# Oryza sativa OsJ_23232 – 3-glucanase

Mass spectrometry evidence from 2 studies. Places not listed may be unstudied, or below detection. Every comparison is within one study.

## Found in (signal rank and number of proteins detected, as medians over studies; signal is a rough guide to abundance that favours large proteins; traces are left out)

* leaf — #1500 of 7700 (2 studies, 1300 to 1700)
* seed — #2400 of 6000 (1 study)

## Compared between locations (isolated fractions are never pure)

* Oryza sativa | seed vs leaf | 1.7x lower (n=3)